Cricetulus griseus Coatomer subunit epsilon (I79_005085) [G3H485]

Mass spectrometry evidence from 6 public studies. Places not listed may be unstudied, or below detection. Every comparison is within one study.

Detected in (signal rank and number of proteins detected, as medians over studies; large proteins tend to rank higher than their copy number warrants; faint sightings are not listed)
  CHO-K1 cells  rank 960 of 3700 (4 studies, 280 to 1300)
  CHO-K1GS cells  rank 1300 of 4700 (1 study)
  CHO cells  rank 680 of 1200 (1 study)

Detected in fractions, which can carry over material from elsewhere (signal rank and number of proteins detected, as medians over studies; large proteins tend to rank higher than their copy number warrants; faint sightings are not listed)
  CHO cells, subcellular fractions pooled  rank 900 of 4600 (1 study)